**Equus caballus COPS3 – COP9 signalosome complex subunit 3 [ENSECAP00000018402]**

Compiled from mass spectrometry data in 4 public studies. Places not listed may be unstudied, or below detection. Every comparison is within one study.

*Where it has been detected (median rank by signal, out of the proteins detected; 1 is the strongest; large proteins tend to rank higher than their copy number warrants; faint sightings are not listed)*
- right ventricle	#850 of 4600 (1 study)
- left atrium	#1200 of 3800 (2 studies, 980 to 1500)
- myofibroblasts	#1200 of 3200 (1 study)
- left ventricle	#1300 of 3600 (2 studies, 870 to 1700)
- right atrium	#1300 of 3900 (2 studies, 890 to 1800)
- superficial digital flexor tendon	#2500 of 4600 (1 study)
- deep digital flexor tendon	#2400 of 3900 (1 study)
- common digital extensor tendon	#2400 of 3800 (1 study)